Title: OGDH (2-oxoglutarate dehydrogenase complex component E1), Macaca fascicularis

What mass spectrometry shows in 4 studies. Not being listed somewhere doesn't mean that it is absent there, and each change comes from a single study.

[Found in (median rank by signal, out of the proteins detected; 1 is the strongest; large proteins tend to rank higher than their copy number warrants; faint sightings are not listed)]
- sperm — rank 88 of 1500 (1 study)
- cerebral cortex — rank 240 of 5300 (1 study)
- spinal cord — rank 340 of 5200 (1 study)
- liver — rank 790 of 4300 (1 study)

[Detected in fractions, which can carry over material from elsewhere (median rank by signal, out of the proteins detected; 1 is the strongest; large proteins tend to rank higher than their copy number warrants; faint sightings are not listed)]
- cerebral cortex, synaptosomes — rank 980 of 7900 (1 study)